# Pituitary adenylate cyclase-activating polypeptide (ADCYAP1) in Homo sapiens

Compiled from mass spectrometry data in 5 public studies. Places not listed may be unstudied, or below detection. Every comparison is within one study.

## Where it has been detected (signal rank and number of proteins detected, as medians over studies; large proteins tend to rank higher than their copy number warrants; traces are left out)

• pancreatic islets: rank 1400 of 3600 (3 studies, 44 to 1900)
• TT cells: rank 3700 of 8100 (1 study)

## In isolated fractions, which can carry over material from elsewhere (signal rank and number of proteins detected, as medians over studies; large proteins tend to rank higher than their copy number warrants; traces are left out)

• prefrontal cortex, extracellular vesicles: rank 220 of 820 (1 study)